# Proteome of the 1-week-old mouse kidney (rows 1–410 of 8216)

Whole kidneys were collected from PBS-perfused C57BL/6J pups of both sexes one week after birth and analysed by label-free data-independent acquisition mass spectrometry. Nephrons are still being formed in the mouse kidney during the first postnatal days, so the organ is not yet mature at this age.

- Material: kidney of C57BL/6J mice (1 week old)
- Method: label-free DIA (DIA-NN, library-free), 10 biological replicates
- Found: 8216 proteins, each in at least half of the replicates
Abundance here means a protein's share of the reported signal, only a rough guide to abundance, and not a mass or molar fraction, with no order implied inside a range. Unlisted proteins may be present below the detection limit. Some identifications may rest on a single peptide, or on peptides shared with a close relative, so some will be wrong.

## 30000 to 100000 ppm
- H4c1 – Histone H4

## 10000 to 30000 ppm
- Actb – Actin, cytoplasmic 1
- Eef1a1 – Elongation factor 1-alpha 1
- H2bc18 – Histone H2B type 2-B
- H3c1/H3c2 – Histone H3.1
- Hbb-bs – Beta-globin

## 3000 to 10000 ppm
- Alb – Albumin
- Aldob – Fructose-bisphosphate aldolase B
- Ass1 – Argininosuccinate synthase
- Atp1a1 – Sodium/potassium-transporting ATPase subunit alpha-1
- Atp5f1a – ATP synthase F(1) complex subunit alpha, mitochondrial
- Atp5f1b – ATP synthase F(1) complex catalytic subunit beta, mitochondrial
- Gapdh – Glyceraldehyde-3-phosphate dehydrogenase
- H1-2 – Histone H1.2
- H1-4 – Histone H1.4
- H1-5 – Histone H1.5
- H2ac4/H2ac6/H2ac7/… – Histone H2A type 1-B
- Hba – Hemoglobin subunit alpha
- Idh1 – Isocitrate dehydrogenase [NADP] cytoplasmic
- Mdh1 – Malate dehydrogenase, cytoplasmic
- Ppia – Peptidyl-prolyl cis-trans isomerase A
- S100g – Protein S100-G
- Slc25a5 – ADP/ATP translocase 2
- Ywhae – 14-3-3 protein epsilon

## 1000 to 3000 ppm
- Aco2 – Aconitate hydratase, mitochondrial
- Actn4 – Alpha-actinin-4
- Ahnak – AHNAK nucleoprotein (desmoyokin)
- Aldh6a1 – Methylmalonate-semialdehyde/malonate-semialdehyde dehydrogenase [acylating], mitochondrial
- Aldoa – Fructose-bisphosphate aldolase A
- Anxa5 – Annexin A5
- Arf2 – ADP-ribosylation factor 2
- Atp1b1 – Sodium/potassium-transporting ATPase subunit beta-1
- Atp5mf – ATP synthase F(0) complex subunit f, mitochondrial
- Atp5pb – ATP synthase peripheral stalk subunit b, mitochondrial
- Calb1 – Calbindin
- Calm1/Calm2/Calm3 – Calmodulin-1
- Calr – Calreticulin
- Cbr1 – Carbonyl reductase [NADPH] 1
- Cfl1 – Cofilin-1
- Cltc – Clathrin heavy chain 1
- Cox4i1 – Cytochrome c oxidase subunit 4 isoform 1, mitochondrial
- Cox5b – Cytochrome c oxidase subunit 5B, mitochondrial
- Cox6b1 – Cytochrome c oxidase subunit 6B1
- Cox6c – Cytochrome c oxidase subunit 6C
- Cycs – Cytochrome c, somatic
- Eef2 – Elongation factor 2
- Eif4a1 – Eukaryotic initiation factor 4A-I
- Eif5a – Eukaryotic translation initiation factor 5A-1
- Eno1 – Alpha-enolase
- Fabp3 – Fatty acid-binding protein, heart
- Fabp4 – Fatty acid-binding protein, adipocyte
- Fbp1 – Fructose-1,6-bisphosphatase 1
- Flna – Filamin-A
- Glud1 – Glutamate dehydrogenase 1, mitochondrial
- Got2 – Aspartate aminotransferase, mitochondrial
- Gsta2 – Glutathione S-transferase A2
- Gsta4 – Glutathione S-transferase A4
- Gstm2 – Glutathione S-transferase Mu 2
- H1-0 – Histone H1.0
- Hmgb1 – High mobility group protein B1
- Hnrnpa1 – Heterogeneous nuclear ribonucleoprotein A1
- Hnrnpa2b1 – Heterogeneous nuclear ribonucleoproteins A2/B1
- Hnrnpa3 – Heterogeneous nuclear ribonucleoprotein A3
- Hnrnpk – Heterogeneous nuclear ribonucleoprotein K
- Hnrnpu – Heterogeneous nuclear ribonucleoprotein U
- Hsp90ab1 – Heat shock protein HSP 90-beta
- Hsp90b1 – Endoplasmin
- Hspa5 – Endoplasmic reticulum chaperone BiP
- Hspa8 – Heat shock cognate 71 kDa protein
- Hspd1 – 60 kDa heat shock protein, mitochondrial
- Hspe1 – 10 kDa heat shock protein, mitochondrial
- Idh2 – Isocitrate dehydrogenase [NADP], mitochondrial
- Ldha – L-lactate dehydrogenase A chain
- Ldhb – L-lactate dehydrogenase B chain
- Lyz2 – Lysozyme C-2
- Mdh2 – Malate dehydrogenase, mitochondrial
- Mif – Macrophage migration inhibitory factor
- Msn – Moesin
- Mtco2 – Cytochrome c oxidase subunit 2
- Mybpc1 – Myosin-binding protein C, slow-type
- Myh9 – Myosin-9
- Myl6 – Myosin light polypeptide 6
- Nlrp9a – NACHT, LRR and PYD domains-containing protein 9A
- Nme1 – Nucleoside diphosphate kinase A
- P4hb – Protein disulfide-isomerase
- Pc – Pyruvate carboxylase, mitochondrial
- Pdia3 – Protein disulfide-isomerase A3
- Pfn1 – Profilin-1
- Pgam1 – Phosphoglycerate mutase 1
- Pgk1 – Phosphoglycerate kinase 1
- Pkm – Pyruvate kinase PKM
- Prdx1 – Peroxiredoxin-1
- Prdx2 – Peroxiredoxin-2
- Prdx5 – Peroxiredoxin-5, mitochondrial
- Psap – Prosaposin
- Rida – 2-iminobutanoate/2-iminopropanoate deaminase
- Rpl27a – Large ribosomal subunit protein uL15
- Rps27a – Ubiquitin-ribosomal protein eS31 fusion protein
- Rps9 – Small ribosomal subunit protein uS4
- Slc25a3 – Solute carrier family 25 member 3
- Slc25a4 – ADP/ATP translocase 1
- Srsf3 – Serine/arginine-rich splicing factor 3
- Tagln2 – Transgelin-2
- Tf – Serotransferrin
- Tkt – Transketolase
- Tpi1 – Triosephosphate isomerase
- Tpm4 – Tropomyosin alpha-4 chain
- Tuba1a – Tubulin alpha-1A chain
- Tuba4a – Tubulin alpha-4A chain
- Tubb4b – Tubulin beta-4B chain
- Tubb5 – Tubulin beta-5 chain
- Txn – Thioredoxin
- Vdac1 – Non-selective voltage-gated ion channel VDAC1
- Vim – Vimentin
- Ywhah – 14-3-3 protein eta
- Ywhaz – 14-3-3 protein zeta/delta

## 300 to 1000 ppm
- Aadat – Kynurenine/alpha-aminoadipate aminotransferase, mitochondrial
- Abhd14b – Putative protein-lysine deacylase ABHD14B
- Acaa2 – 3-ketoacyl-CoA thiolase, mitochondrial
- Acadl – Long-chain specific acyl-CoA dehydrogenase, mitochondrial
- Acadm – Medium-chain specific acyl-CoA dehydrogenase, mitochondrial
- Acads – Short-chain specific acyl-CoA dehydrogenase, mitochondrial
- Acat1 – Acetyl-CoA acetyltransferase, mitochondrial
- Acot2 – Acyl-coenzyme A thioesterase 2, mitochondrial
- Actn1 – Alpha-actinin-1
- Actr2 – Actin-related protein 2
- Adh5 – Alcohol dehydrogenase class-3
- Afp – Alpha-fetoprotein
- Ahcy – Adenosylhomocysteinase
- Akr1a1 – Aldo-keto reductase family 1 member A1
- Akr1b1 – Aldo-keto reductase family 1 member B1
- Akr1e2 – 1,5-anhydro-D-fructose reductase
- Aldh1l1 – Cytosolic 10-formyltetrahydrofolate dehydrogenase
- Aldh2 – Aldehyde dehydrogenase, mitochondrial
- Aldh4a1 – Delta-1-pyrroline-5-carboxylate dehydrogenase, mitochondrial
- Anp32a – Acidic leucine-rich nuclear phosphoprotein 32 family member A
- Anp32b – Acidic leucine-rich nuclear phosphoprotein 32 family member B
- Anpep – Aminopeptidase N
- Anxa2 – Annexin A2
- Anxa6 – Annexin A6
- Apoa1 – Apolipoprotein A-I
- Apoa4 – Apolipoprotein A-IV
- Aqp1 – Aquaporin-1
- Arf5 – ADP-ribosylation factor 5
- Arhgdia – Rho GDP-dissociation inhibitor 1
- Arpc4 – Actin-related protein 2/3 complex subunit 4
- Asl – Argininosuccinate lyase
- Atox1 – Copper transport protein ATOX1
- Atp2a2 – Sarcoplasmic/endoplasmic reticulum calcium ATPase 2
- Atp5f1c – ATP synthase F(1) complex subunit gamma, mitochondrial
- Atp5f1d – ATP synthase F(1) complex subunit delta, mitochondrial
- Atp5f1e – ATP synthase F(1) complex subunit epsilon, mitochondrial
- Atp5if1 – ATPase inhibitor, mitochondrial
- Atp5me – ATP synthase F(0) complex subunit e, mitochondrial
- Atp5mg – ATP synthase F(0) complex subunit g, mitochondrial
- Atp5mk – ATP synthase F(0) complex subunit k, mitochondrial
- Atp5pd – ATP synthase peripheral stalk subunit d, mitochondrial
- Atp5pf – ATP synthase peripheral stalk subunit F6, mitochondrial
- Atp5po – ATP synthase peripheral stalk subunit OSCP, mitochondrial
- Atp6v1a – V-type proton ATPase catalytic subunit A
- Atp6v1b2 – V-type proton ATPase subunit B, brain isoform
- Banf1 – Barrier-to-autointegration factor
- Ca2 – Carbonic anhydrase 2
- Calu – Calumenin
- Cap1 – Adenylyl cyclase-associated protein 1
- Capza2 – F-actin-capping protein subunit alpha-2
- Cdc42 – Cell division control protein 42 homolog
- Cdh16 – Cadherin-16
- Clic1 – Chloride intracellular channel protein 1
- Clta – Clathrin light chain A
- Cndp2 – Cytosolic non-specific dipeptidase
- Col4a2 – Collagen alpha-2(IV) chain
- Cotl1 – Coactosin-like protein
- Cox5a – Cytochrome c oxidase subunit 5A, mitochondrial
- Cox7a2 – Cytochrome c oxidase subunit 7A2, mitochondrial
- Cryl1 – Lambda-crystallin homolog
- Cryz – Quinone oxidoreductase
- Cs – Citrate synthase, mitochondrial
- Cubn – Cubilin
- Cyc1 – Cytochrome c1, heme protein, mitochondrial
- Dbi – Acyl-CoA-binding protein
- Ddah1 – N(G),N(G)-dimethylarginine dimethylaminohydrolase 1
- Ddx39b – Spliceosome RNA helicase Ddx39b
- Ddx3x – ATP-dependent RNA helicase DDX3X
- Ddx5 – Probable ATP-dependent RNA helicase DDX5
- Decr1 – 2,4-dienoyl-CoA reductase [(3E)-enoyl-CoA-producing], mitochondrial
- Dlat – Dihydrolipoyllysine-residue acetyltransferase component of pyruvate dehydrogenase complex, mitochondrial
- Dld – Dihydrolipoyl dehydrogenase, mitochondrial
- Dlst – Dihydrolipoyllysine-residue succinyltransferase component of 2-oxoglutarate dehydrogenase complex, mitochondrial
- Dnttip2 – Deoxynucleotidyltransferase terminal-interacting protein 2
- Dpp4 – Dipeptidyl peptidase 4
- Dstn – Destrin
- Dync1h1 – Cytoplasmic dynein 1 heavy chain 1
- Eef1b – Elongation factor 1-beta
- Eef1d – Elongation factor 1-delta
- Eef1g – Elongation factor 1-gamma
- Ehhadh – Peroxisomal bifunctional enzyme
- Esd – S-formylglutathione hydrolase
- Etfa – Electron transfer flavoprotein subunit alpha, mitochondrial
- Etfb – Electron transfer flavoprotein subunit beta
- Ezr – Ezrin
- Fh – Fumarate hydratase, mitochondrial
- Fkbp1a – Peptidyl-prolyl cis-trans isomerase FKBP1A
- Fus – RNA-binding protein FUS
- Gatm – Glycine amidinotransferase, mitochondrial
- Gdi2 – Rab GDP dissociation inhibitor beta
- Ggt1 – Glutathione hydrolase 1 proenzyme
- Gm2a – Ganglioside GM2 activator
- Gnai2 – Guanine nucleotide-binding protein G(i) subunit alpha-2
- Gnb2 – Guanine nucleotide-binding protein G(I)/G(S)/G(T) subunit beta-2
- Gpd1 – Glycerol-3-phosphate dehydrogenase [NAD(+)], cytoplasmic
- Gpi – Glucose-6-phosphate isomerase
- Gpx1 – Glutathione peroxidase 1
- Grhpr – Glyoxylate reductase/hydroxypyruvate reductase
- Gstm1 – Glutathione S-transferase Mu 1
- H1-1 – Histone H1.1
- H2az1/H2az2 – Histone H2A.Z
- Hadh – Hydroxyacyl-coenzyme A dehydrogenase, mitochondrial
- Hadha – Trifunctional enzyme subunit alpha, mitochondrial
- Hadhb – Trifunctional enzyme subunit beta, mitochondrial
- Hint1 – Adenosine 5'-monophosphoramidase HINT1
- Hmgb2 – High mobility group protein B2
- Hmgcs2 – Hydroxymethylglutaryl-CoA synthase, mitochondrial
- Hnrnpa0 – Heterogeneous nuclear ribonucleoprotein A0
- Hnrnpab – Heterogeneous nuclear ribonucleoprotein A/B
- Hnrnpc – Heterogeneous nuclear ribonucleoproteins C1/C2
- Hnrnpd – Heterogeneous nuclear ribonucleoprotein D0
- Hnrnpf – Heterogeneous nuclear ribonucleoprotein F
- Hnrnph1 – Heterogeneous nuclear ribonucleoprotein H
- Hnrnpl – Heterogeneous nuclear ribonucleoprotein L
- Hnrnpm – Heterogeneous nuclear ribonucleoprotein M
- Hsp90aa1 – Heat shock protein HSP 90-alpha
- Hspa9 – Stress-70 protein, mitochondrial
- Idh3a – Isocitrate dehydrogenase [NAD] subunit alpha, mitochondrial
- Krt8 – Keratin, type II cytoskeletal 8
- Lamp2 – Lysosome-associated membrane glycoprotein 2
- Lgals1 – Galectin-1
- Lgmn – Legumain
- Lmna – Prelamin-A/C
- Lmnb1 – Lamin-B1
- Lrp2 – Low-density lipoprotein receptor-related protein 2
- Macroh2a1 – Core histone macro-H2A.1
- Mthfd1 – C-1-tetrahydrofolate synthase, cytoplasmic
- Muc2 – Mucin-2
- Myh1 – Myosin-1
- Myh10 – Myosin-10
- Myl12b – Myosin regulatory light chain 12B
- Myl9 – Myosin regulatory light polypeptide 9
- Mylk – Myosin light chain kinase, smooth muscle
- Napsa – Napsin-A
- Ncl – Nucleolin
- Ndufa4 – Cytochrome c oxidase subunit NDUFA4
- Ndufs1 – NADH-ubiquinone oxidoreductase 75 kDa subunit, mitochondrial
- Nherf1 – Na(+)/H(+) exchange regulatory cofactor NHE-RF1
- Nme2 – Nucleoside diphosphate kinase B
- Nono – Non-POU domain-containing octamer-binding protein
- Npc2 – NPC intracellular cholesterol transporter 2
- Npm1 – Nucleophosmin
- Ogdh – 2-oxoglutarate dehydrogenase complex component E1
- Or9g19 – Olfactory receptor 9G19
- Oxct1 – Succinyl-CoA:3-ketoacid coenzyme A transferase 1, mitochondrial
- Pabpc1 – Polyadenylate-binding protein 1
- Pafah1b3 – Platelet-activating factor acetylhydrolase IB subunit alpha1
- Park7 – Parkinson disease protein 7 homolog
- Pcbd1 – Pterin-4-alpha-carbinolamine dehydratase
- Pcbp1 – Poly(rC)-binding protein 1
- Pcbp2 – Poly(rC)-binding protein 2
- Pdha1 – Pyruvate dehydrogenase E1 component subunit alpha, somatic form, mitochondrial
- Pdhb – Pyruvate dehydrogenase E1 component subunit beta, mitochondrial
- Pdia6 – Protein disulfide-isomerase A6
- Pdzk1 – Na(+)/H(+) exchange regulatory cofactor NHE-RF3
- Pebp1 – Phosphatidylethanolamine-binding protein 1
- Phb2 – Prohibitin-2
- Phgdh – D-3-phosphoglycerate dehydrogenase
- Pmp2 – Myelin P2 protein
- Ppib – Peptidyl-prolyl cis-trans isomerase B
- Ppp1ca – Serine/threonine-protein phosphatase PP1-alpha catalytic subunit
- Prdx3 – Thioredoxin-dependent peroxide reductase, mitochondrial
- Prdx4 – Peroxiredoxin-4
- Prdx6 – Peroxiredoxin-6
- Psip1 – PC4 and SFRS1-interacting protein
- Psma1 – Proteasome subunit alpha type-1
- Ptbp1 – Polypyrimidine tract-binding protein 1
- Ptges3 – Prostaglandin E synthase 3
- Ptma – Prothymosin alpha
- Ptms – Parathymosin
- Ptpro – Receptor-type tyrosine-protein phosphatase O
- Q91V76 – Ester hydrolase C11orf54 homolog
- Qdpr – Dihydropteridine reductase
- Rab11b – Ras-related protein Rab-11B
- Rab14 – Ras-related protein Rab-14
- Rab15 – Ras-related protein Rab-15
- Rab1a – Ras-related protein Rab-1A
- Rac1 – Ras-related C3 botulinum toxin substrate 1
- Rack1 – Small ribosomal subunit protein RACK1
- Ran – GTP-binding nuclear protein Ran
- Rap1b – Ras-related protein Rap-1b
- Rbm3 – RNA-binding protein 3
- Rbmx – RNA-binding motif protein, X chromosome
- Rhoa – Transforming protein RhoA
- Rpl10 – Large ribosomal subunit protein uL16
- Rpl10a – Large ribosomal subunit protein uL1
- Rpl11 – Large ribosomal subunit protein uL5
- Rpl12 – Large ribosomal subunit protein uL11
- Rpl13 – Large ribosomal subunit protein eL13
- Rpl13a – Large ribosomal subunit protein uL13
- Rpl14 – Large ribosomal subunit protein eL14
- Rpl15 – Large ribosomal subunit protein eL15
- Rpl17 – Large ribosomal subunit protein uL22
- Rpl18 – Large ribosomal subunit protein eL18
- Rpl18a – Large ribosomal subunit protein eL20
- Rpl19 – Large ribosomal subunit protein eL19
- Rpl21 – Large ribosomal subunit protein eL21
- Rpl22 – Large ribosomal subunit protein eL22
- Rpl23 – Large ribosomal subunit protein uL14
- Rpl23a – Large ribosomal subunit protein uL23
- Rpl24 – Large ribosomal subunit protein eL24
- Rpl26 – Large ribosomal subunit protein uL24
- Rpl27 – Large ribosomal subunit protein eL27
- Rpl28 – Large ribosomal subunit protein eL28
- Rpl29 – Large ribosomal subunit protein eL29
- Rpl3 – Large ribosomal subunit protein uL3
- Rpl30 – Large ribosomal subunit protein eL30
- Rpl31 – Large ribosomal subunit protein eL31
- Rpl32 – Large ribosomal subunit protein eL32
- Rpl34 – Large ribosomal subunit protein eL34
- Rpl35 – Large ribosomal subunit protein uL29
- Rpl35a – Large ribosomal subunit protein eL33
- Rpl36 – Large ribosomal subunit protein eL36
- Rpl36a – Large ribosomal subunit protein eL42
- Rpl4 – Large ribosomal subunit protein uL4
- Rpl6 – Large ribosomal subunit protein eL6
- Rpl7 – Large ribosomal subunit protein uL30
- Rpl7a – Large ribosomal subunit protein eL8
- Rpl8 – Large ribosomal subunit protein uL2
- Rpl9 – Large ribosomal subunit protein uL6
- Rplp0 – Large ribosomal subunit protein uL10
- Rplp2 – Large ribosomal subunit protein P2
- Rpn1 – Dolichyl-diphosphooligosaccharide--protein glycosyltransferase subunit 1
- Rps10 – Small ribosomal subunit protein eS10
- Rps11 – Small ribosomal subunit protein uS17
- Rps12 – Small ribosomal subunit protein eS12
- Rps13 – Small ribosomal subunit protein uS15
- Rps14 – Small ribosomal subunit protein uS11
- Rps15a – Small ribosomal subunit protein uS8
- Rps16 – Small ribosomal subunit protein uS9
- Rps17 – Small ribosomal subunit protein eS17
- Rps18 – Small ribosomal subunit protein uS13
- Rps19 – Small ribosomal subunit protein eS19
- Rps2 – Small ribosomal subunit protein uS5
- Rps20 – Small ribosomal subunit protein uS10
- Rps21 – Small ribosomal subunit protein eS21
- Rps23 – Small ribosomal subunit protein uS12
- Rps25 – Small ribosomal subunit protein eS25
- Rps26 – Small ribosomal subunit protein eS26
- Rps27 – Small ribosomal subunit protein eS27
- Rps28 – Small ribosomal subunit protein eS28
- Rps3 – Small ribosomal subunit protein uS3
- Rps3a – Small ribosomal subunit protein eS1
- Rps4x – Small ribosomal subunit protein eS4
- Rps5 – Small ribosomal subunit protein uS7
- Rps6 – Small ribosomal subunit protein eS6
- Rps7 – Small ribosomal subunit protein eS7
- Rps8 – Small ribosomal subunit protein eS8
- Rpsa – Small ribosomal subunit protein uS2
- S100a11 – Protein S100-A11
- S100a6 – Protein S100-A6
- Scp2 – Sterol carrier protein 2
- Sdha – Succinate dehydrogenase [ubiquinone] flavoprotein subunit, mitochondrial
- Sdhb – Succinate dehydrogenase [ubiquinone] iron-sulfur subunit, mitochondrial
- Selenbp1 – Methanethiol oxidase
- Serpina1d – Alpha-1-antitrypsin 1-4
- Serpinh1 – Serpin H1
- Sfpq – Splicing factor, proline- and glutamine-rich
- Snrpb – Small nuclear ribonucleoprotein-associated protein B
- Snrpe – Small nuclear ribonucleoprotein E
- Sod1 – Superoxide dismutase [Cu-Zn]
- Sord – Sorbitol dehydrogenase
- Sprr1a – Cornifin-A
- Sptan1 – Spectrin alpha chain, non-erythrocytic 1
- Sri – Sorcin
- Srsf1 – Serine/arginine-rich splicing factor 1
- Srsf2 – Serine/arginine-rich splicing factor 2
- Srsf6 – Serine/arginine-rich splicing factor 6
- Suclg1 – Succinate--CoA ligase [ADP/GDP-forming] subunit alpha, mitochondrial
- Sumo2 – Small ubiquitin-related modifier 2
- Syncrip – Heterogeneous nuclear ribonucleoprotein Q
- Taldo1 – Transaldolase
- Tkfc – Triokinase/FMN cyclase
- Tmpo – Lamina-associated polypeptide 2, isoforms alpha/zeta
- Tpm3-rs7 – Tropomyosin 3, related sequence 7
- Trim28 – Transcription intermediary factor 1-beta
- Ttr – Transthyretin
- Tubb6 – Tubulin beta-6 chain
- Tufm – Elongation factor Tu, mitochondrial
- Txndc17 – Thioredoxin domain-containing protein 17
- Ube2n – Ubiquitin-conjugating enzyme E2 N
- Ube2v2 – Ubiquitin-conjugating enzyme E2 variant 2
- Uqcr10 – Cytochrome b-c1 complex subunit 9
- Uqcrb – Cytochrome b-c1 complex subunit 7
- Uqcrc1 – Cytochrome b-c1 complex subunit 1, mitochondrial
- Uqcrc2 – Cytochrome b-c1 complex subunit 2, mitochondrial
- Uqcrfs1 – Cytochrome b-c1 complex subunit Rieske, mitochondrial
- Uqcrq – Cytochrome b-c1 complex subunit 8
- Vcp – Transitional endoplasmic reticulum ATPase
- Vdac2 – Non-selective voltage-gated ion channel VDAC2
- Wdr1 – WD repeat-containing protein 1
- Ywhab – 14-3-3 protein beta/alpha
- Ywhag – 14-3-3 protein gamma
- Ywhaq – 14-3-3 protein theta

Kidney-type features include the Na+/K+-ATPase subunits Atp1a1 and Atp1b1, aldolase B and argininosuccinate synthase of the proximal tubule, and calbindin-D9k (S100g), which mouse kidney expresses in distal tubules. Histones are especially prominent, in keeping with a still-growing organ rich in nuclei. Haemoglobin and albumin remain detectable despite perfusion.